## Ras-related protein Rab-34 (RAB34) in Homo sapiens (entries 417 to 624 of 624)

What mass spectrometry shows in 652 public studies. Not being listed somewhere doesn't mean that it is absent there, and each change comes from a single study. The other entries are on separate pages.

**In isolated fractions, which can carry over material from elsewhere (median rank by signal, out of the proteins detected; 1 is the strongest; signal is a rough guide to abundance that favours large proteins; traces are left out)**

  IMR-90 cells, insoluble fraction; rank 730 of 7300 (1 study)
  cardiac progenitor cells, extracellular vesicles; rank 310 of 1300 (1 study)
  myoblasts, membranes; rank 480 of 3000 (1 study)
  MRC-5 cells, membranes; rank 480 of 2800 (1 study)
  ARPE-19 cells, extracellular vesicles; rank 380 of 1700 (1 study)
  glioma cells, extracellular vesicles; rank 290 of 980 (1 study)
  U2OS cells, mitochondria-enriched membranes; rank 580 of 3900 (1 study)
  HEK293T cells, REEP5-positive ER membrane vesicles; rank 590 of 3700 (1 study)
  fibroblasts, mitochondria-enriched membranes; rank 630 of 3100 (1 study)
  MDA-MB-231 cells, extracellular vesicles; rank 500 of 1900 (2 studies, 500 to 510)
  fibroblasts, organelles; rank 950 of 6700 (1 study)
  HEK293 cells, mitochondria; rank 1000 of 7000 (2 studies, 740 to 1400)
  fibroblasts, organelles (Homo sapiens with Murine respirovirus); rank 1000 of 6700 (1 study)
  virions (Human betaherpesvirus 5 with Homo sapiens); rank 700 of 2800 (1 study)
  N/TERT keratinocytes, cell surface; rank 730 of 2800 (1 study)
  amniotic fluid, extracellular vesicles; rank 890 of 4100 (2 studies, 470 to 1300)
  iPSC-derived astrocytes, extracellular vesicles; rank 720 of 2700 (1 study)
  engineered vascular tissue, ECM-enriched extract (guanidine); rank 1300 of 7800 (1 study)
  MOLM-14 cells, extracellular vesicles; rank 780 of 2800 (1 study)
  IMR-90 cells, soluble fraction; rank 1300 of 7100 (1 study)
  PNT2 cells, membranes; rank 830 of 3000 (1 study)
  SK-N-AS cells, plasma membrane; rank 1000 of 4400 (1 study)
  LAPC-4 cells, extracellular vesicles; rank 1200 of 5600 (1 study)
  MDA-MB-231 cells, cytosol; rank 1000 of 4200 (1 study)
  rhabdomyosarcoma cells, membranes; rank 1100 of 4500 (1 study)
  IMR-5 cells, plasma membrane; rank 1200 of 4500 (1 study)
  engineered vascular tissue, soluble extract; rank 1600 of 8100 (1 study)
  BEAS-2B cells, cytoplasm; rank 1100 of 3800 (1 study)
  iPSC-derived cardiac fibroblast matrix, decellularized extracellular matrix; rank 1300 of 5700 (1 study)
  NLF cells, plasma membrane; rank 1200 of 4300 (1 study)
  MDA-MB-231 cells, membranes; rank 1200 of 4300 (1 study)
  RPE1 cells, chromatin; rank 1200 of 4600 (1 study)
  Huh7 cells, cytoplasm; rank 1700 of 5700 (1 study)
  foreskin fibroblasts, cytoplasm; rank 1700 of 5900 (1 study)
  fibroblasts, nucleus; rank 1900 of 6600 (1 study)
  HEK293T cells, microsomes; rank 1900 of 6400 (1 study)
  fibroblasts, nucleus (Homo sapiens with Murine respirovirus); rank 2000 of 6600 (1 study)

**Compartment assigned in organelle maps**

  cytoplasm; MRC-5 cells, fibroblasts
  plasma membrane (UniProt gives cytoplasm and Golgi); HEK293 cells, CFBE41o- cells

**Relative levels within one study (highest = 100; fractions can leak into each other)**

  thyroid cancer cells 100, pleura cancer cell lines 88, central nervous system cancer cell lines 59, kidney cancer cell lines 50, down to prostate cancer cell lines 7
  CAL-51 cells 100, HCC38 cells 76, MDA-MB-157 cells 71, HCC1143 cells 59, down to MCF7 cells 18
  MDA-MB-231 cells 100, BT-549 cells 52, HCC1937 cells 26, MDA-MB-468 cells 19, down to SUM185PE cells 14
  hepatic stellate cells 100, Kupffer cells 41, liver sinusoidal endothelial cells 13
  induced pluripotent stem cells 100, foreskin fibroblasts 89, embryoid bodies 52
  induced pluripotent stem cells 100, HT-29 cells 15, RKO cells 11
  TOM-1 cells cell surface 100, SEM cells cell surface 97, BV-173 cells cell surface 78, EBV B lymphoblastoid cells cell surface 70, down to SUP-B15 cells cell surface 34
  Kasumi-1 cells 100, ME-1 cells 97, OCI-AML5 cells 82, SET-2 cells 77, down to Mono-Mac-6 cells 29
  COG-LL-394h cells 100, SEM cells 83, NALL-1 cells 81, RCH-ACV cells 68, down to ALL-SIL cells 11
  MHH-CALL-2 cells 100, RCH-ACV cells 94, COG-LL-394h cells 93, COG-LL-319h cells 68, down to A3 cells 5
  KYSE-270 cells 100, SU.86.86 cells 50, TT cells 1
  foreskin fibroblasts 100, embryonic stem cells 33, 2102Ep cells 27
  PNT2 cells membranes 100
  fractions of trophectoderm stem cells: extracellular vesicles 100, nanovesicles 33, whole 15
  white adipose tissue 100, stromal vascular fraction 87
  U2OS cells 100, RPE1 cells 92, HEK293T cells 17, HCT116 cells 4
  Hep3B cells 100, SNU-387 cells 99, HLF cells 85, PH5CH hepatocytes 85, down to Huh7 cells 37
  LPS141 cells 100, NCI-H1975 cells 94, A431 cells 87, BLM cells 59, down to SK-MEL-2 cells 25
  Hep3B cells 100, SNU-387 cells 99, PH5CM-LTb1 cells 86, PH5CH cells 85, down to Huh7 cells 37
  astrocytes 100, GIN8 cells 95, GIN31 cells 66
  GIN8 cells membranes 100, astrocytes membranes 81, GIN31 cells membranes 71
  NIH:OVCAR-3 cells 100, A2780 cells 91, IGROV1 cells 87, OVSAHO cells 86, down to SK-OV-3 cells 15
  NOMO-1 cells 100, MOLM-16 cells 35
  fractions of HEK293T cells: REEP5-positive ER membrane vesicles 100, microsomes 28, whole 12
  fractions of HEK293T cells: SEC61b-positive ER membrane vesicles 100, microsomes 51, whole 30

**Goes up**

  human A673 Ewing sarcoma cells | 3D culture vs 2D adherent culture, control shGFP cells | 1.4x (n=3)
  primary B cells isolated from human peripheral blood and cultured | EBV infection (4 days) vs uninfected | 2.2x (n=3)
  primary B cells isolated from human peripheral blood and cultured | EBV infection (7 days) vs uninfected | 1.8x (n=3)
  human BT-549 breast cancer cells vs human MCF-10A breast epithelial cells | BT-549 triple-negative breast cancer cells vs non-tumorigenic MCF-10A cells | 1.6x (n=9)
  human HEK293 cells | ATP5F1B knockout vs wild type | 1.6x (n=3)
  human K029A melanoma cells | chronic BRAF-inhibitor resistant vs parental, both DMSO-treated | 2.8x (n=3)
  human K029A melanoma cells | pitavastatin plus GGPP vs pitavastatin alone, in BRAF-inhibitor resistant cells | 1.3x (n=3)
  iPSC-derived kidney organoids at day 25 of differentiation | hypoxia (1% O2, 48 h) then 5-day normoxic recovery vs normoxia at day 25 | quantified only in d25 post-hypoxia (n=4)
  membrane proteins from human lung adenocarcinoma cell lines | CL1-5 cell line vs CL1-0 cell line | 7.5x (n=3)
  early-stage non-small cell lung cancer tumours | squamous cell carcinoma vs adenocarcinoma | 1.4x (n=32)
  early-stage non-small cell lung cancer tumours | large cell neuroendocrine carcinoma vs adenocarcinoma | 1.3x (n=10)
  human MDA-MB-231 breast cancer cells vs human MCF-10A breast epithelial cells | MDA-MB-231 triple-negative breast cancer cells vs non-tumorigenic MCF-10A cells | 2.2x (n=9)
  in vitro polarized macrophages derived from blood monocytes of healthy donors | M1 polarization (LPS + IFN-gamma) vs M2 polarization (IL-4 + IL-13) | 2.5x (n=3)
  monocyte-derived myeloid cells from healthy human blood donors | CAF-induced MDSC vs immature dendritic cells | 2.1x (n=3)
  in vitro differentiated human SGBS adipocytes | 10 µM TBBPA vs DMSO (8 days) | 1.6x (n=4)
  human SK-MEL-2 melanoma cells | CDS2 knockout vs control sgRNA | 2.5x (n=4)
  PMA-differentiated human THP-1 macrophages vs human THP-1 cells | PMA-differentiated M0 macrophages vs undifferentiated THP-1 monocytes | 1.5x (n=3)

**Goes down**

  human 22Rv1 prostate cancer cells vs human RWPE-1 benign prostate epithelial cells | 22Rv1 prostate cancer cells vs benign RWPE-1 cells, both in MEM | 2.8x (n=3)
  human A431 epidermoid carcinoma cells | gefitinib (48 h) vs untreated, both with control siRNA | 1.3x (n=3)
  human A431 epidermoid carcinoma cells | gefitinib (48 h) vs untreated, both with BCL6 siRNA | 1.4x (n=3)
  human A549 lung adenocarcinoma cells | dexamethasone (1 µM, 48 h) vs untreated | 1.6x (n=4)
  adrenal gland tissue from children | adrenocortical tumour vs normal adrenal tissue | 2.2x (n=32)
  chromatin fraction of human BLaER1 cells | 24 h after induction vs uninduced, both DMSO vehicle | 1.6x (n=3)
  engineered cardiac microtissues from human embryonic stem cell-derived cardiomyocytes and fibroblasts | hESC-macrophage engraftment vs no macrophages, day 3 | 1.9x (n=7)
  human cerebral organoids derived from stem cells | day 43 vs day 0 of differentiation | 2.2x (n=4)
  human cerebral organoids derived from stem cells | day 70 vs day 0 of differentiation | 2.8x (n=4)
  human cerebral organoids derived from stem cells | day 120 vs day 0 of differentiation | 2.8x (n=4)
  10-week cortical organoids differentiated from human induced pluripotent stem cells vs human induced pluripotent stem cells (UCLiOO017-A-1 line) | cortical organoids (IDMA medium) vs undifferentiated iPSCs | quantified only in iPSC (n=3)
  human neural stem cells differentiated in culture for 14 days vs human neural stem cells in culture | 14 days of differentiation (PBS) vs undifferentiated | 3.9x (n=3)
  human neocortex-derived neuroepithelial stem cell cultures | 90 days of differentiation vs undifferentiated stem cells | 2.2x (n=3)
  human neocortex-derived neuroepithelial stem cell cultures | 120 days of differentiation vs undifferentiated stem cells | 2.5x (n=2)
  adipocytes differentiated in culture from stromal vascular fraction cells of human subcutaneous adipose tissue | rosiglitazone vs solvent control | 1.9x (n=7)
  embryoid bodies differentiated from human hi12 iPSCs vs human hi12 induced pluripotent stem cells | embryoid bodies vs iPSCs | 1.8x (n=3)
  embryoid bodies differentiated from human H9 embryonic stem cells vs human H9 embryonic stem cells | embryoid body differentiation vs undifferentiated stem cells | 1.5x (n=3)
  embryoid bodies differentiated from human HS980 embryonic stem cells vs human HS980 embryonic stem cells | embryoid body differentiation vs undifferentiated stem cells | 1.7x (n=3)
  human HCC827 lung adenocarcinoma cells | gefitinib-resistant HCC827/GR vs parental HCC827 | 1.7x (n=3)
  human induced pluripotent stem cells undergoing hepatogenic differentiation | day 12 of hepatogenic differentiation vs day 0 undifferentiated | 2.4x (n=4)
  human HepG2 cells | simvastatin (25 µM, 48 h) vs vehicle control | quantified only in control (n=3, technical repeats)
  human HFFF-TERT fibroblasts, cell-surface glycoprotein enrichment | vaccinia virus infection (18 h) vs mock | 2.4x (n=2)
  induced hepatocytes differentiated from human iPSCs in culture vs human induced pluripotent stem cells | induced hepatocytes vs iPSCs, both control | 2.5x (n=5)
  human hiPSC-derived Ngn2-induced neurons vs human hiPSCs | Ngn2-induced neurons (18 days) vs hiPSCs | 5.8x (n=2)
  H9 human embryonic stem cells differentiating into induced neurons by NGN2 induction | day 1 vs day 0 of neuronal differentiation | 1.3x (n=2)
  H9 human embryonic stem cells differentiating into induced neurons by NGN2 induction | day 2 vs day 0 of neuronal differentiation | 2x (n=2)
  H9 human embryonic stem cells differentiating into induced neurons by NGN2 induction | day 4 vs day 0 of neuronal differentiation | 3.5x (n=2)
  H9 human embryonic stem cells differentiating into induced neurons by NGN2 induction | day 6 vs day 0 of neuronal differentiation | 3.8x (n=2); this study has 3 more such comparisons
  human iPSC-derived NGN2-induced glial-free excitatory neurons (igNeurons) differentiated from iPSCs | day 40 neurons vs undifferentiated iPSCs | quantified only in iPSC day 0 (n=3)
  human iPSC-derived cells carrying doxycycline-inducible NGN2, cultured feeder-free | day 7 of neuronal induction vs undifferentiated iPSCs | 6x (n=3)
  human iPSC-derived cells carrying doxycycline-inducible NGN2, cultured feeder-free | day 14 of neuronal induction vs undifferentiated iPSCs | 7.1x (n=3)
  infrarenal abdominal aorta tissue from human adults | aneurysm tissue without thrombus vs control aorta | 3.2x (n=5)
  laser-microdissected inner epidermis (excluding stratum corneum) of human skin biopsies | lesional psoriasis skin vs healthy control skin | 1.8x (n=8)
  small extracellular vesicles from the supernatant of human iPSC-derived astrocytes | JC polyomavirus infection (day 14) vs mock infection | 1.6x (n=4)
  small extracellular vesicles from the supernatant of human iPSC-derived astrocytes | JC polyomavirus infection (day 28) vs mock infection | 1.9x (n=4)
  human KOLF2.1J iPSCs differentiated into neurons in culture | day 3 of neuronal differentiation vs undifferentiated iPSCs | 2.2x (n=5)
  human KOLF2.1J iPSCs differentiated into neurons in culture | day 7 of neuronal differentiation vs undifferentiated iPSCs | 4.7x (n=5)
  human KOLF2.1J iPSCs differentiated into neurons in culture | day 10 of neuronal differentiation vs undifferentiated iPSCs | 8.9x (n=5)
  human KOLF2.1J iPSCs differentiated into neurons in culture | day 14 of neuronal differentiation vs undifferentiated iPSCs | 13x (n=5); this study has 2 more such comparisons
  human NGN3-inducible iPSC-derived neurons (NGN3m line) differentiated in culture | day 1 vs day 0 of doxycycline-induced NGN3 differentiation | 1.7x (n=3)
  human NGN3-inducible iPSC-derived neurons (NGN3m line) differentiated in culture | day 3 vs day 0 of doxycycline-induced NGN3 differentiation | 2.5x (n=3)
  human NGN3-inducible iPSC-derived neurons (NGN3m line) differentiated in culture | day 5 vs day 0 of doxycycline-induced NGN3 differentiation | 2.5x (n=3)
  human Ff-I01 iPSCs differentiated into hepatocyte-like cells in 2D culture | day 4 of differentiation vs day 0 iPSCs | 1.6x (n=2)
  human Ff-I01 iPSCs differentiated into hepatocyte-like cells in 2D culture | day 7 of differentiation vs day 0 iPSCs | 2.1x (n=3)
  human Ff-I01 iPSCs differentiated into hepatocyte-like cells in 2D culture | day 9 of differentiation vs day 0 iPSCs | 2.2x (n=3)
  human Ff-I01 iPSCs differentiated into hepatocyte-like cells in 2D culture | day 11 of differentiation vs day 0 iPSCs | 2x (n=3); this study has 3 more such comparisons
  human K029A melanoma cells | pitavastatin (24 h) vs DMSO, in BRAF-inhibitor resistant cells | 1.4x (n=3)
  chronically BRAF-inhibitor adapted human K029A melanoma cells | pitavastatin (24 h) vs DMSO, in LacZ-expressing cells | 1.3x (n=3)
  immortalized human KM155C25 skeletal muscle satellite cells | differentiation day 3 (72 h) vs proliferating myoblasts (day -1) | 1.4x (n=3)
  immortalized human KM155C25 skeletal muscle satellite cells | differentiation day 4 (96 h) vs proliferating myoblasts (day -1) | 1.5x (n=3)
  human LNCaP prostate cancer cells vs human RWPE-1 benign prostate epithelial cells | LNCaP prostate cancer cells vs benign RWPE-1 cells, both in MEM | quantified only in RWPE-1 MEM (n=3)
  human LUHMES cells differentiated towards neurons in culture | day 15 of differentiation vs day 0, wild type | 1.8x (n=3)
  WHO grade I meningioma tumour tissue from patients | formalin-fixed paraffin-embedded vs fresh frozen preservation | 1.5x (n=8)
  human MO3.13 oligodendroglial cell line | PMA vs untreated | 1.5x (n=3)
  primary human myotubes differentiated in culture from skeletal muscle myoblasts in serum-free medium | day 10 vs day 1 of differentiation, without IGF1 | 1.5x (n=4)
  primary human myotubes differentiated in culture from skeletal muscle myoblasts in serum-free medium | day 10 vs day 1 of differentiation, with IGF1 | 1.6x (n=4)
  3D neural stem cell spheroids derived from human SBAD2 iPSCs by neural induction vs human SBAD2 induced pluripotent stem cells | day 21 neural stem cells vs day 0 iPSCs | quantified only in hiPSC D0 (n=5)
  human ReNcell neural stem cells differentiated into neurons | day 3 vs day 0 of neuronal induction, 2D culture | 2.2x (n=2)
  human ReNcell neural stem cells differentiated into neurons | day 8 vs day 0 of neuronal induction, 2D culture | 2.8x (n=2)
  human ReNcell neural stem cells differentiated into neurons | day 18 vs day 0 of neuronal induction, 2D culture | 2.6x (n=2)
  in vitro differentiated human SGBS adipocytes | 10 µM TBBPS vs DMSO (4 days) | 1.5x (n=4)
  in vitro differentiated human SGBS adipocytes | 10 µM TBBPS vs DMSO (8 days) | 1.6x (n=4)
  human pluripotent stem cells differentiating into cerebral organoids | 4 days vs 0 min of differentiation | 1.5x (n=4)
  human pluripotent stem cells differentiating into cerebral organoids | 8 days vs 0 min of differentiation | 1.8x (n=4)
  human naive pluripotent stem cells differentiated in 2D culture toward trophectoderm | 2% DMSO vs N2B27 medium without DMSO | 2.9x
  human U251 glioblastoma cells under continuous temozolomide treatment | temozolomide for 6 days vs untreated | 1.7x (n=5)

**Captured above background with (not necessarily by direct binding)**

  streptavidin pull-downs from human 16HBE bronchial epithelial cells | CAR-BirA BioID vs control construct | 7x (n=4)
  anti-HA pull-downs from human A549 cells expressing HA-tagged viral proteins | HA-SARS-CoV-2 ORF3 pull-down vs control pull-down | 6.1x (n=4)
  anti-FLAG pull-downs from human AC16 cardiomyocytes | FLAG-PLIN5 pull-down vs FLAG-β-Gal pull-down | 2.7x (n=3)
  neutravidin pull-downs of clicked probe-labeled proteins from human epithelial cancer cells | x-alk-TA probe with UV vs without UV | 17x (n=4)
  biotinylated DNA pull-downs from nuclear extracts of human glioblastoma stem cells | IQGAP3 promoter region 2 DNA pull-down vs control pull-down | quantified only in promoter region 2 (n=2)
  anti-FLAG pull-downs from human HaCaT keratinocytes expressing FLAG-tagged dengue virus envelope protein | wild-type envelope pull-down vs control pull-down | 4.7x (n=3)
  anti-FLAG pull-downs from human HaCaT keratinocytes expressing FLAG-tagged dengue virus envelope protein | E273T envelope pull-down vs control pull-down | 7x (n=3)
  anti-FLAG pull-downs of mitochondria from human HEK293 Flp-In T-REx cells | FLAG-TOM20 pull-down vs control pull-down | 3x (n=4)
  streptavidin pull-downs of APEX2-biotinylated proteins from human HEK293T cells | late endosome/lysosome APEX2 (LAMTOR1) vs cytosolic APEX2 (NES) | 2x (n=3)
  anti-FLAG pull-downs from mitochondria of human HEK293T cells | TOMM22-FLAG pull-down vs empty vector pull-down | 4.5x (n=4)
  anti-FLAG pull-downs from human Huh7 cells expressing FLAG-tagged dengue virus envelope protein | wild-type envelope pull-down vs control pull-down | 8x (n=3)
  anti-GFP pull-downs from human MDA-MB-231 breast cancer cells stably expressing GFP or GFP-PRICKLE1 | GFP-PRICKLE1 pull-down vs GFP alone | quantified only in GFP-PRICKLE1 (n=2)
  StcE E447D mucin pull-downs from human OVCAR-3 ovarian cancer cell lysate vs human OVCAR-3 ovarian cancer cell lysate | StcE E447D pull-down vs unenriched lysate | 11x (n=3)
  biotin-azide Neutravidin pull-downs of photo-crosslinked probe-labelled proteins from human SJSA-1 cells | OP-1 probe (10 µM) vs null probe (20 µM) | 2.7x (n=4)
  biotin-azide Neutravidin pull-downs of photo-crosslinked probe-labelled proteins from human SJSA-1 cells | PP-2 probe (5 µM) vs null probe (20 µM) | 3.2x (n=4)
  streptavidin-type (NeutrAvidin) enrichment of probe-labelled proteins from human SJSA-1 cells | OB-b3 probe vs parent compound OB-b alone | quantified only in probe (n=4)

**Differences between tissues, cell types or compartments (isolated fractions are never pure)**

  Homo sapiens | embryonal carcinoma cells vs foreskin fibroblasts | 3.5x lower (n=3)
  archival FFPE triple-negative breast cancer tissue, laser-microdissected cellular neighborhoods | immune-enriched vs tumor-enriched cellular neighborhood | 1.6x lower (n=4)
  Homo sapiens cardiac progenitor cells extracellular vesicles | P1 subpopulation vs unfractionated bulk sEVs | 2x higher (n=4)
  small extracellular vesicles from human cardiac progenitor cell cultures, SEC-separated | P1 vs P2 subpopulation | 1.6x higher (n=4)
  cortical brain tissue of healthy adult humans | isolated cerebral vessels vs bulk cortical tissue | 5x higher (n=4)
  Homo sapiens | embryonic stem cells vs foreskin fibroblasts | 3x lower (n=3)
  Homo sapiens foreskin fibroblasts | nuclear vs cytoplasmic fraction, mock-infected | 2.5x lower (n=3)
  Homo sapiens | immortalized HCMEC/D3 cells vs primary HBMVEC | 4.1x higher (n=3)
  human HEK293T cells expressing cleavable epitope-tagged REEP5 | microsomes vs cell lysate | 2.2x higher (n=3)
  human HEK293T cells expressing cleavable epitope-tagged SEC61b | microsomes vs cell lysate | 1.6x higher (n=3)
  Homo sapiens | hepatic stellate cells vs hepatocytes | quantified only in Stellate cells (n=3)
  Homo sapiens | HepG2 cells vs PH5CH hepatocytes | quantified only in PH5CH (n=3)
  Homo sapiens | HT-29 cells vs iPSCs | 6.7x lower (n=3)
  Homo sapiens | HUVECs vs iPSCs | 2.3x lower (n=3)
  Homo sapiens | hiPS cells vs HEK293 cells, both carrying inducible KRAB-dCas9 | 13x higher (n=3)
  Homo sapiens | KURAMOCHI vs NIHOVCAR3 cells | 1.7x lower (n=6)
  human neural stem cells | nucleus vs whole cell input | 1.8x lower (n=4)
  human neural stem cells | nucleus vs cytosol | 1.7x lower (n=4)
  Homo sapiens | stroma vs tumor epithelium | 2.2x higher (n=15)
  Homo sapiens | RKO cells vs iPSCs | 8.5x lower (n=3)
  Homo sapiens | fibroblast-like synoviocytes vs mesenchymal stromal cells | 1.8x higher (n=5)
  Homo sapiens trophectoderm stem cells | extracellular vesicles vs whole cell lysate | 7.1x higher (n=6)

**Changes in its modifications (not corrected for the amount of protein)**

  S13 phosphorylation (P0DI83): human JMSU1 bladder cancer cells | erdafitinib-resistant vs parental | 2.8x lower (n=3)
  S13 phosphorylation (A0A1C7CYW6): human PANC-1 pancreatic carcinoma cells | vvDD-IL2 vaccinia virus infection vs mock | 1.4x lower (n=4)
  S13 phosphorylation (A0A1C7CYW6): human pluripotent stem cells differentiating into cerebral organoids | 4 days vs 0 min of differentiation | 1.8x lower (n=4)
  S13 phosphorylation (A0A1C7CYW6): human pluripotent stem cells differentiating into cerebral organoids | 8 days vs 0 min of differentiation | 1.7x lower (n=4)
  S13 phosphorylation (A0A1C7CYW6): human U251 glioblastoma cells | 10 µM L41 (72 h) vs untreated | 1.6x lower (n=4)
  S222 phosphorylation (Q9BZG1-4): human PANC-1 pancreatic carcinoma cells | vvDD-IL2 vaccinia virus infection vs mock | 1.3x lower (n=4)
  S241 phosphorylation (Q9BZG1): washed blood platelets from healthy adult volunteers | CRP-XL (10 µg/ml, 5 min) vs resting | 1.6x higher (n=5)
  S241 phosphorylation (Q9BZG1): human ML-1 cells | 10% serum (10 min) vs untreated | 1.7x higher (n=4)
  S241 phosphorylation (Q9BZG1): human retinal pigment epithelial cells | USP7 inhibitor (2 h) vs untreated | 1.6x higher (n=3)
  S241 phosphorylation (Q9BZG1): human retinal pigment epithelial cells | USP7 inhibitor (4 h) vs untreated | 1.7x higher (n=2)
  S241 phosphorylation (Q9BZG1): human RPE1 epithelial cells | DYRK1B-SFB overexpression (doxycycline, 36 h) vs DYRK1B control line | 1.4x lower (n=2)
  S244 phosphorylation (Q9BZG1): human cardiac myocytes (HCM) in culture | 10% serum (10 min) vs untreated | 1.6x higher (n=4)
  S244 phosphorylation (Q9BZG1): human OVCAR5 ovarian cancer cells | cisplatin for 24 h vs untreated, V5-CT45 cells | 2x higher (n=4)
  S244 phosphorylation (Q9BZG1): human retinal pigment epithelial cells | USP7 inhibitor (2 h) vs untreated | 2.1x higher (n=3)
  S244 phosphorylation (Q9BZG1): human retinal pigment epithelial cells | USP7 inhibitor (4 h) vs untreated | 2.2x higher (n=2)
  S244 phosphorylation (Q9BZG1): human retinal pigment epithelial cells | okadaic acid vs untreated | 2.1x higher (n=3)
  S244 phosphorylation (Q9BZG1): human pluripotent stem cells differentiating into cerebral organoids | 4 days vs 0 min of differentiation | 1.7x lower (n=4)
  S244 phosphorylation (Q9BZG1): human pluripotent stem cells differentiating into cerebral organoids | 8 days vs 0 min of differentiation | 1.6x lower (n=4)
  S78 phosphorylation (A0A1C7CYW6): human PANC-1 pancreatic carcinoma cells | vvDD-IL2 vaccinia virus infection vs mock | 1.8x lower (n=4)
  S96 phosphorylation (A0A1C7CYW6): human PANC-1 pancreatic carcinoma cells | vvDD-IL2 vaccinia virus infection vs mock | 1.7x lower (n=4)
  T101 phosphorylation (P0DI83): human JMSU1 bladder cancer cells | erdafitinib-resistant vs parental | 3.9x lower (n=3)
  T101 phosphorylation (A0A1C7CYW6): human PANC-1 pancreatic carcinoma cells | vvDD-IL2 vaccinia virus infection vs mock | 1.4x lower (n=4)
  Y225 phosphotyrosine (Q9BZG1-4): orthotopic xenograft tumours of human HPAF-II pancreatic cancer cells in NSG mice | ETC-159 (56 h) vs vehicle | 1.6x higher (n=5)